## Effect of chronic gestational hypoxia on endocannabinoids in adipose tissue of two-week-old lambs

Lambs were gestated either at high altitude (3800 m, for more than 100 days of pregnancy) or at low altitude. They were studied at two weeks of age after returning to low altitude. Adipose tissue was analysed with a targeted LC-MS/MS panel of monoacylglycerols, N-acylethanolamines, N-acylglycines and nitrated fatty acids. N-acylethanolamines act through PPAR-alpha (oleoylethanolamide) and cannabinoid receptors (anandamide) to influence lipid metabolism and inflammation.

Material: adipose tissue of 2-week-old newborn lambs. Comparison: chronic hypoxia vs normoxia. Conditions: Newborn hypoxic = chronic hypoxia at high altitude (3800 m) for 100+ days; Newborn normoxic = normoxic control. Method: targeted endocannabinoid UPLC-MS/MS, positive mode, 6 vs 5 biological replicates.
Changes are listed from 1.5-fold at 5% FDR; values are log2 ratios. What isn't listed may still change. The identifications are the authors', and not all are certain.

Of 14 compounds tested, none was higher and 6 lower in “Newborn hypoxic” than in “Newborn normoxic”.

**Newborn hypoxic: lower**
metabolite,log2_fold_change,q
NAE 18:3,-3.6,0.002
NAE 18:1,-2.8,0.008
NAE 18:2,-2.6,0.03
MG 18:1,-2.3,0.01
10-Nitrolinoleic acid,-1.6,0.04
NAE 22:6,-1.2,0.006

Every significant change is a decrease. The decreases cover the 18-carbon N-acylethanolamines, oleoylglycerol and nitrolinoleic acid, and the largest falls are in the linolenoyl and oleoyl ethanolamides. Because all significant changes point the same way, a difference in how much lipid each small tissue piece contained cannot be fully excluded.